**Alpha-hemoglobin-stabilizing protein (AHSP) in Sus scrofa**

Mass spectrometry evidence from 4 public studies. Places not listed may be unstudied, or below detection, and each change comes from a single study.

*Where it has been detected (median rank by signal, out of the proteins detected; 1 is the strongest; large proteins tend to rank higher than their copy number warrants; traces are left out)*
- longissimus dorsi muscle [rank 1400 of 5100 (1 study)]
- peripheral blood mononuclear cells [rank 1200 of 2800 (1 study)]
- lung [rank 2900 of 4600 (1 study)]

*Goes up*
- 240 days vs 60 days of age [backfat of Ningxiang barrow pigs]: 2.2× (n=3)
- 360 days vs 60 days of age [backfat of Ningxiang barrow pigs]: 1.6× (n=3)

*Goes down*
- 6 months vs 0 months old, large-body Lijiang pigs [longissimus dorsi muscle of large-body Lijiang pigs]: 2× (n=3)